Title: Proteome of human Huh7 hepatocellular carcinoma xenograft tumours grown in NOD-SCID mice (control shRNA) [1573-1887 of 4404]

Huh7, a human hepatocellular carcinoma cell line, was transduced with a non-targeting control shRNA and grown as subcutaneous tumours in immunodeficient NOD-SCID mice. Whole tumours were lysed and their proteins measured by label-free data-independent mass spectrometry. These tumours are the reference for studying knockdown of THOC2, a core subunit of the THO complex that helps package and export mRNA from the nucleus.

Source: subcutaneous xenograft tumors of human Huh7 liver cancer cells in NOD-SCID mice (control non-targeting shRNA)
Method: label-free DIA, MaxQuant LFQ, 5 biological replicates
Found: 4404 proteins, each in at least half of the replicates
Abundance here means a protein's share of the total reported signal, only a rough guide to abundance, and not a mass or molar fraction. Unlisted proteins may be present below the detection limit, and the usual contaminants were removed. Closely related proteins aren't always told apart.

Large ribosomal subunit protein mL40 (MRPL40): 90 ppm; Thymidylate kinase (DTYMK): 90 ppm; Echinoderm microtubule-associated protein-like 4 (EML4): 90 ppm; Zinc finger CCCH domain-containing protein 15 (ZC3H15): 90 ppm; RNA-binding protein Musashi homolog 1 (MSI1): 90 ppm; Liver carboxylesterase 1 (CES1): 90 ppm, detected in 4 of 5; NADH dehydrogenase [ubiquinone] flavoprotein 2, mitochondrial (NDUFV2): 90 ppm; Cytoplasmic aconitate hydratase (ACO1): 90 ppm; Xaa-Pro dipeptidase (PEPD): 90 ppm; Ribosome biogenesis protein WDR12 (WDR12): 90 ppm; HEAT repeat-containing protein 1 (HEATR1): 90 ppm; Annexin A11 (ANXA11): 90 ppm; Protein LZIC (LZIC): 89 ppm; Cellular tumor antigen p53 (TP53): 89 ppm; TSC22 domain family protein 3 (TSC22D3): 89 ppm, detected in 4 of 5; Pre-mRNA 3'-end-processing factor FIP1 (FIP1L1): 89 ppm; Large proline-rich protein BAG6 (BAG6): 89 ppm; ER lumen protein-retaining receptor 1 (KDELR1/KDELR2): 89 ppm.
NEDD8-activating enzyme E1 catalytic subunit (UBA3): 89 ppm; AP-1 complex subunit mu-1 (AP1M1): 89 ppm; RRP15-like protein (RRP15): 89 ppm; ATP-binding cassette sub-family F member 2 (ABCF2): 88 ppm; Epidermal growth factor-like protein 7 (EGFL7): 88 ppm; 28S rRNA (uridine-N(3))-methyltransferase (SPOUT1): 88 ppm; Replication factor C subunit 4 (RFC4): 88 ppm; Nucleoporin p58/p45 (NUP58): 88 ppm; cAMP-dependent protein kinase catalytic subunit beta (PRKACB): 88 ppm; Hexokinase-2 (HK2): 88 ppm; Ribosome production factor 2 homolog (RPF2): 88 ppm; Elongation factor Ts, mitochondrial (TSFM): 88 ppm; AP-1 complex subunit gamma-1 (AP1G1): 88 ppm; DNA (cytosine-5)-methyltransferase 1 (DNMT1): 88 ppm; DDRGK domain-containing protein 1 (DDRGK1): 88 ppm; Prolyl 4-hydroxylase subunit alpha-1 (P4HA1): 87 ppm; Annexin A7 (ANXA7): 87 ppm; MOB kinase activator 1A (MOB1A): 87 ppm.
Small COPII coat GTPase SAR1B (SAR1B): 87 ppm; Casein kinase II subunit alpha' (CSNK2A2): 87 ppm; DnaJ homolog subfamily B member 1 (DNAJB1): 87 ppm; Dual specificity mitogen-activated protein kinase kinase 2 (MAP2K2): 87 ppm; Gamma-glutamylcyclotransferase (GGCT): 87 ppm; Nucleoporin NUP188 (NUP188): 87 ppm; U2 snRNP-associated SURP motif-containing protein (U2SURP): 87 ppm; Alkyldihydroxyacetonephosphate synthase, peroxisomal (AGPS): 87 ppm; Dihydropyrimidinase-related protein 3 (DPYSL3): 87 ppm; Signal recognition particle subunit SRP72 (SRP72): 87 ppm; Transcription elongation factor A protein 1 (TCEA1): 86 ppm; Small ribosomal subunit protein mS27 (MRPS27): 86 ppm; 7-dehydrocholesterol reductase (DHCR7): 86 ppm; Nuclear pore complex protein Nup50 (NUP50): 86 ppm; Complement C3 (C3): 86 ppm; Importin subunit alpha-7 (KPNA6): 86 ppm; 2-hydroxyacyl-CoA lyase 2 (ILVBL): 86 ppm; Centromere/kinetochore protein zw10 homolog (ZW10): 86 ppm.
Lanosterol 14-alpha demethylase (CYP51A1): 86 ppm; Transmembrane 9 superfamily member 2 (TM9SF2): 86 ppm; ATP-dependent 6-phosphofructokinase, platelet type (PFKP): 86 ppm; Ragulator complex protein LAMTOR5 (LAMTOR5): 86 ppm; RNA-binding protein 12 (RBM12): 86 ppm; Prolargin (PRELP): 85 ppm; Developmentally-regulated GTP-binding protein 1 (DRG1): 85 ppm; NAD(P) transhydrogenase, mitochondrial (NNT): 85 ppm; Plasminogen (PLG): 85 ppm; N-alpha-acetyltransferase 50 (NAA50): 85 ppm; Dynamin-2 (DNM2): 85 ppm; EKC/KEOPS complex subunit GON7 (GON7): 85 ppm; CD276 antigen (CD276): 85 ppm; Pre-mRNA-processing factor 40 homolog A (PRPF40A): 85 ppm; Insulin-degrading enzyme (IDE): 85 ppm; Dynein axonemal assembly factor 5 (DNAAF5): 85 ppm; Ubiquitin-conjugating enzyme E2 C (UBE2C): 85 ppm; Ragulator complex protein LAMTOR1 (LAMTOR1): 85 ppm.
Calcium load-activated calcium channel (TMCO1): 85 ppm; ER membrane protein complex subunit 1 (EMC1): 85 ppm; Apoptosis regulator BAX (BAX): 85 ppm; Importin subunit alpha-5 (KPNA1): 84 ppm; Testin (TES): 84 ppm; Damage-control phosphatase ARMT1 (ARMT1): 84 ppm; Centrin-2 (CETN2): 84 ppm; DBIRD complex subunit ZNF326 (ZNF326): 84 ppm; Protein PRRC2A (PRRC2A): 84 ppm; m7GpppX diphosphatase (DCPS): 84 ppm; Beta-centractin (ACTR1B): 84 ppm; pre-rRNA 2'-O-ribose RNA methyltransferase FTSJ3 (FTSJ3): 84 ppm; Tropomodulin-3 (TMOD3): 84 ppm; Retinal dehydrogenase 2 (ALDH1A2): 84 ppm; Nucleolar complex protein 4 homolog (NOC4L): 84 ppm; COP9 signalosome complex subunit 1 (GPS1): 84 ppm; Nucleolar protein 16 (NOP16): 83 ppm; Regulation of nuclear pre-mRNA domain-containing protein 1B (RPRD1B): 83 ppm.
UPF0449 protein C19orf25 (C19orf25): 83 ppm; Actin-related protein 2/3 complex subunit 1A (ARPC1A): 83 ppm; Ubiquilin-4 (UBQLN4): 83 ppm; Ribonucleoprotein PTB-binding 1 (RAVER1): 83 ppm; Synaptophysin-like protein 1 (SYPL1): 83 ppm; Peptidyl-tRNA hydrolase 2, mitochondrial (PTRH2): 83 ppm; Melanoma-associated antigen D2 (MAGED2): 83 ppm; Transcription factor p65 (RELA): 83 ppm; Ras suppressor protein 1 (RSU1): 82 ppm; Transcription elongation regulator 1 (TCERG1): 82 ppm; Transcription elongation factor SPT5 (SUPT5H): 82 ppm; Centromere protein V (CENPV): 82 ppm; Small ribosomal subunit protein mS39 (PTCD3): 82 ppm; Vacuolar protein sorting-associated protein 4A (VPS4A): 82 ppm; Glutamine synthetase (GLUL): 82 ppm; GTPase HRas (HRAS): 82 ppm; H/ACA ribonucleoprotein complex subunit 3 (NOP10): 82 ppm, detected in 4 of 5; Presequence protease, mitochondrial (PITRM1): 82 ppm.
eIF5-mimic protein 1 (BZW2): 82 ppm; Cyclic AMP-responsive element-binding protein 1 (CREB1): 82 ppm; Ceruloplasmin (CP): 82 ppm; Deoxynucleoside triphosphate triphosphohydrolase SAMHD1 (SAMHD1): 82 ppm; Methylcrotonoyl-CoA carboxylase beta chain, mitochondrial (MCCC2): 82 ppm; SRSF protein kinase 1 (SRPK1): 82 ppm; Putative protein-lysine deacylase ABHD14B (ABHD14B): 81 ppm; CYFIP-related Rac1 interactor B (CYRIB): 81 ppm; AP-3 complex subunit beta-1 (AP3B1): 81 ppm; Cyclin-dependent kinase 4 (CDK4): 81 ppm; 2-iminobutanoate/2-iminopropanoate deaminase (RIDA): 81 ppm; Glycogen [starch] synthase, muscle (GYS1): 81 ppm; Signal transducer and activator of transcription 3 (STAT3): 81 ppm; Multiple myeloma tumor-associated protein 2 (MMTAG2): 81 ppm; Elongation factor G, mitochondrial (GFM1): 81 ppm; Vacuolar protein sorting-associated protein 26A (VPS26A): 81 ppm; Acidic fibroblast growth factor intracellular-binding protein (FIBP): 81 ppm, detected in 4 of 5; Receptor expression-enhancing protein 5 (REEP5): 81 ppm.
Protein AATF (AATF): 81 ppm; Sigma non-opioid intracellular receptor 1 (SIGMAR1): 81 ppm; Endophilin-B1 (SH3GLB1): 81 ppm; 5'-AMP-activated protein kinase subunit gamma-1 (PRKAG1): 81 ppm; eEF1A lysine and N-terminal methyltransferase (METTL13): 81 ppm; Phosphoacetylglucosamine mutase (PGM3): 81 ppm; CD59 glycoprotein (CD59): 80 ppm; Calcium-binding protein 39 (CAB39): 80 ppm; Importin-11 (IPO11): 80 ppm; Signal peptide peptidase (HM13): 80 ppm; Guanine nucleotide-binding protein G(I)/G(S)/G(T) subunit beta-2 (GNB2): 80 ppm; Guanosine-3',5'-bis(diphosphate) 3'-pyrophosphohydrolase MESH1 (HDDC3): 80 ppm; Gamma-soluble NSF attachment protein (NAPG): 80 ppm; Phosphomevalonate kinase (PMVK): 79 ppm; ATP-dependent RNA helicase DDX42 (DDX42): 79 ppm; Protein SCO2 homolog, mitochondrial (SCO2): 79 ppm; Catenin beta-1 (CTNNB1): 79 ppm; Eukaryotic translation initiation factor 4 gamma 2 (EIF4G2): 79 ppm.
Coiled-coil domain-containing protein 12 (CCDC12): 79 ppm; C-Jun-amino-terminal kinase-interacting protein 4 (SPAG9): 79 ppm; Large ribosomal subunit protein uL10m (MRPL10): 79 ppm, detected in 4 of 5; Small ribosomal subunit protein mS29 (DAP3): 79 ppm; Selenide, water dikinase 1 (SEPHS1): 79 ppm; SR-related and CTD-associated factor 8 (SCAF8): 79 ppm; Calpain-2 catalytic subunit (CAPN2): 79 ppm; Symplekin (SYMPK): 79 ppm; Nucleolar complex protein 2 homolog (NOC2L): 79 ppm; Short/branched chain specific acyl-CoA dehydrogenase, mitochondrial (ACADSB): 79 ppm; Protein PRRC2C (PRRC2C): 78 ppm; ATP-dependent DNA helicase Q1 (RECQL): 78 ppm; Cytochrome c oxidase subunit 1 (MT-CO1): 78 ppm; Protein TANC1 (TANC1): 78 ppm, detected in 3 of 5; Cytoskeleton-associated protein 5 (CKAP5): 78 ppm; Signal recognition particle 19 kDa protein (SRP19): 78 ppm; 5'-3' exoribonuclease 2 (XRN2): 78 ppm; Peptidyl-prolyl cis-trans isomerase-like 3 (PPIL3): 78 ppm.
Dipeptidyl peptidase 1 (CTSC): 78 ppm; Palmitoyl-protein thioesterase 1 (PPT1): 78 ppm; Large ribosomal subunit protein uL4m (MRPL4): 78 ppm; Malectin (MLEC): 78 ppm; 3-ketoacyl-CoA thiolase, peroxisomal (ACAA1): 78 ppm; Sec1 family domain-containing protein 1 (SCFD1): 78 ppm; Enoyl-CoA delta isomerase 2 (ECI2): 77 ppm; Adapter molecule crk (CRK): 77 ppm; Zinc finger protein 428 (ZNF428): 77 ppm; Pleiotropic regulator 1 (PLRG1): 77 ppm; Acyl-protein thioesterase 2 (LYPLA2): 77 ppm; Dual specificity protein phosphatase 9 (DUSP9): 77 ppm; Lymphokine-activated killer T-cell-originated protein kinase (PBK): 77 ppm; Tyrosine-protein kinase CSK (CSK): 77 ppm; Microfibrillar-associated protein 2 (MFAP2): 77 ppm, detected in 4 of 5; Golgi reassembly-stacking protein 2 (GORASP2): 77 ppm; Double-stranded RNA-binding protein Staufen homolog 1 (STAU1): 77 ppm; Beta-hexosaminidase subunit alpha (HEXA): 77 ppm.
DnaJ homolog subfamily C member 5 (DNAJC5): 77 ppm; Xaa-Pro aminopeptidase 3 (XPNPEP3): 77 ppm; Diphthine methyl ester synthase (DPH5): 77 ppm; Dolichol-phosphate mannosyltransferase subunit 3 (DPM3): 77 ppm; CD166 antigen (ALCAM): 77 ppm; U3 small nucleolar RNA-associated protein 14 homolog A (UTP14A): 76 ppm; Ubiquitin-conjugating enzyme E2 variant 1 (UBE2V1): 76 ppm, detected in 3 of 5; Mitochondrial inner membrane m-AAA protease component AFG3L2 (AFG3L2): 76 ppm; DNA polymerase alpha subunit B (POLA2): 76 ppm; DnaJ homolog subfamily C member 3 (DNAJC3): 76 ppm; NADH dehydrogenase [ubiquinone] 1 alpha subcomplex subunit 12 (NDUFA12): 76 ppm; Cohesin subunit SA-2 (STAG2): 76 ppm; CD2 antigen cytoplasmic tail-binding protein 2 (CD2BP2): 76 ppm; NudC domain-containing protein 2 (NUDCD2): 76 ppm, detected in 4 of 5; Regulator of microtubule dynamics protein 3 (RMDN3): 76 ppm; Phosphoenolpyruvate carboxykinase [GTP], mitochondrial (PCK2): 76 ppm; Tubulin gamma-1 chain (TUBG1): 76 ppm; Nucleolar transcription factor 1 (UBTF): 76 ppm.
Cell cycle and apoptosis regulator protein 2 (CCAR2): 76 ppm; Pachytene checkpoint protein 2 homolog (TRIP13): 76 ppm; Thymidylate synthase (TYMS): 76 ppm; 5'-nucleotidase domain-containing protein 2 (NT5DC2): 76 ppm; Ubiquitin-conjugating enzyme E2 T (UBE2T): 76 ppm; Cyclin-dependent kinase 2 (CDK2): 76 ppm; Putative peptidyl-tRNA hydrolase PTRHD1 (PTRHD1): 76 ppm; Ribosomal oxygenase 2 (RIOX2): 76 ppm; Transmembrane protein 14C (TMEM14C): 75 ppm; cAMP-regulated phosphoprotein 19 (ARPP19): 75 ppm; UDP-glucose 6-dehydrogenase (UGDH): 75 ppm; Heterochromatin protein 1-binding protein 3 (HP1BP3): 75 ppm; Inositol monophosphatase 1 (IMPA1): 75 ppm; Dolichol-phosphate mannosyltransferase subunit 1 (DPM1): 75 ppm; HBS1-like protein (HBS1L): 75 ppm; cAMP-dependent protein kinase type I-alpha regulatory subunit (PRKAR1A): 75 ppm; Protein RRP5 homolog (PDCD11): 75 ppm; Ribonuclease T2 (RNASET2): 75 ppm.
Tubulin-specific chaperone D (TBCD): 75 ppm; Nucleolar complex protein 3 homolog (NOC3L): 74 ppm; Nicastrin (NCSTN): 74 ppm; Ribosomal RNA small subunit methyltransferase NEP1 (EMG1): 74 ppm; Polypeptide N-acetylgalactosaminyltransferase 2 (GALNT2): 74 ppm; 182 kDa tankyrase-1-binding protein (TNKS1BP1): 74 ppm; Synaptosomal-associated protein 23 (SNAP23): 74 ppm; Nuclear cap-binding protein subunit 1 (NCBP1): 74 ppm; WD repeat-containing protein 5 (WDR5): 74 ppm; NFU1 iron-sulfur cluster scaffold homolog, mitochondrial (NFU1): 74 ppm; ER membrane protein complex subunit 5 (MMGT1): 74 ppm; Small ribosomal subunit protein uS14m (MRPS14): 74 ppm; Proteasome assembly chaperone 3 (PSMG3): 74 ppm; Protein phosphatase 1 regulatory subunit 7 (PPP1R7): 74 ppm; Calcineurin subunit B type 1 (PPP3R1): 74 ppm; Phosphatidylinositol-3-phosphatase SAC1 (SACM1L): 74 ppm; Dynein light chain Tctex-type 1 (DYNLT1): 74 ppm; Protein PRRC1 (PRRC1): 74 ppm.
V-type proton ATPase subunit E 1 (ATP6V1E1): 74 ppm; Peroxiredoxin-like 2A (PRXL2A): 74 ppm; Calpastatin (CAST): 73 ppm; Tyrosine-protein phosphatase non-receptor type 1 (PTPN1): 73 ppm; Ribonucleoside-diphosphate reductase subunit M2 (RRM2): 73 ppm; Ubiquitin-like modifier-activating enzyme 6 (UBA6): 73 ppm; AP-3 complex subunit delta-1 (AP3D1): 73 ppm; Sodium/potassium-transporting ATPase subunit beta-1 (ATP1B1): 73 ppm; WD repeat-containing protein 82 (WDR82): 73 ppm; Cathepsin B (CTSB): 73 ppm; Cytochrome c oxidase assembly factor 7 (COA7): 73 ppm; Cleavage and polyadenylation specificity factor subunit 3 (CPSF3): 73 ppm; Protein RER1 (RER1): 73 ppm; Microtubule-associated protein 1 light chain 3 beta (MAP1LC3B/MAP1LC3B2): 73 ppm; Exportin-5 (XPO5): 73 ppm; Ubiquitin-like-conjugating enzyme ATG3 (ATG3): 73 ppm; Exosome complex component 10 (EXOSC10): 73 ppm; Vesicle-associated membrane protein 8 (VAMP8): 73 ppm, detected in 4 of 5.
NADH dehydrogenase [ubiquinone] 1 alpha subcomplex assembly factor 2 (NDUFAF2): 73 ppm; Translation initiation factor eIF2B subunit delta (EIF2B4): 72 ppm; COP9 signalosome complex subunit 7b (COPS7B): 72 ppm; Mitochondrial import inner membrane translocase subunit Tim10 (TIMM10): 72 ppm; Beta-hexosaminidase subunit beta (HEXB): 72 ppm; Exosome complex component RRP4 (EXOSC2): 72 ppm; DNA-directed RNA polymerases I and III subunit RPAC1 (POLR1C): 72 ppm; TSC22 domain family protein 1 (TSC22D1): 72 ppm; Large ribosomal subunit protein mL43 (MRPL43): 72 ppm; Vacuolar protein sorting-associated protein 52 homolog (VPS52): 72 ppm, detected in 3 of 5; KRR1 small subunit processome component homolog (KRR1): 72 ppm; U6 snRNA-associated Sm-like protein LSm1 (LSM1): 72 ppm; Flotillin-2 (FLOT2): 72 ppm; Poliovirus receptor (PVR): 72 ppm; FMR1-interacting protein NUFIP2 (NUFIP2): 72 ppm; PDZ and LIM domain protein 7 (PDLIM7): 71 ppm; Dihydropteridine reductase (QDPR): 71 ppm; Nuclear pore complex protein Nup133 (NUP133): 71 ppm.
NADPH--cytochrome P450 reductase (POR): 71 ppm; Mitochondrial disaggregase (CLPB): 71 ppm; Acetyl-CoA carboxylase 1 (ACACA): 71 ppm; EH domain-containing protein 1 (EHD1): 71 ppm; Ubiquinol-cytochrome c reductase complex assembly factor 2 (UQCC2): 71 ppm; Enhancer of mRNA-decapping protein 3 (EDC3): 71 ppm; Protein cholesin (CHLSN): 71 ppm; Laminin subunit beta-1 (LAMB1): 71 ppm; Isocitrate dehydrogenase [NAD] subunit gamma, mitochondrial (IDH3G): 71 ppm; Collagen alpha-1(XIV) chain (COL14A1): 71 ppm; Peflin (PEF1): 71 ppm, detected in 4 of 5; 3-hydroxyisobutyryl-CoA hydrolase, mitochondrial (HIBCH): 71 ppm; SWI/SNF-related matrix-associated actin-dependent regulator of chromatin subfamily A member 5 (SMARCA5): 71 ppm; Protein PBDC1 (PBDC1): 71 ppm; Kynurenine--oxoglutarate transaminase 3 (KYAT3): 70 ppm; Torsin-1A-interacting protein 2 (TOR1AIP2): 70 ppm; Nuclear pore complex protein Nup98-Nup96 (NUP98): 70 ppm; THO complex subunit 2 (THOC2): 70 ppm.
Tyrosine--tRNA ligase, mitochondrial (YARS2): 70 ppm; Protein Red (IK): 70 ppm; ATP-binding cassette sub-family F member 1 (ABCF1): 70 ppm; NADH dehydrogenase [ubiquinone] 1 alpha subcomplex subunit 7 (NDUFA7): 70 ppm, detected in 4 of 5; Myelin protein P0 (MPZ): 70 ppm, detected in 4 of 5; Nuclear pore complex protein Nup160 (NUP160): 70 ppm; Dual specificity mitogen-activated protein kinase kinase 1 (MAP2K1): 70 ppm; ADP-ribosylation factor 6 (ARF6): 69 ppm; Small ribosomal subunit protein mS23 (MRPS23): 69 ppm; Exosome complex component MTR3 (EXOSC6): 69 ppm; Catenin delta-1 (CTNND1): 69 ppm; Antithrombin-III (SERPINC1): 69 ppm; Endoplasmic reticulum membrane protein complex subunit 7 (EMC7): 69 ppm; Endoplasmic reticulum-Golgi intermediate compartment protein 1 (ERGIC1): 69 ppm; Eukaryotic translation initiation factor 2A (EIF2A): 69 ppm; Secernin-1 (SCRN1): 69 ppm; Dihydrofolate reductase (DHFR): 69 ppm; Plasma protease C1 inhibitor (SERPING1): 69 ppm.
Cation-dependent mannose-6-phosphate receptor (M6PR): 69 ppm; Myosin-8 (MYH8): 69 ppm, detected in 3 of 5; Protein LYRIC (MTDH): 69 ppm; Cleavage stimulation factor subunit 1 (CSTF1): 69 ppm; Ribosomal RNA processing protein 1 homolog A (RRP1): 69 ppm; Serine/threonine-protein phosphatase 2A 55 kDa regulatory subunit B alpha isoform (PPP2R2A): 69 ppm; Fermitin family homolog 2 (FERMT2): 69 ppm; Bystin (BYSL): 68 ppm; HIG1 domain family member 1A, mitochondrial (HIGD1A/HIGD1C): 68 ppm.